## arcA – Arginine deiminase, Lactococcus lactis

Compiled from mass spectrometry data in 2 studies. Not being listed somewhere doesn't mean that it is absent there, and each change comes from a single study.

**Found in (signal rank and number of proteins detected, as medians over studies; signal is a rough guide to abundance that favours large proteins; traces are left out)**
cultured cells | no. 87 of 1000 (1 study)
fermented sausage (Sus scrofa with Lactococcus lactis) | no. 1300 of 1900 (1 study)

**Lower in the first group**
pH 7 vs pH 6 — Lactococcus lactis subsp. lactis biovar diacetylactis FM03 cells from lactose-limited chemostats — 4.4x (n=4)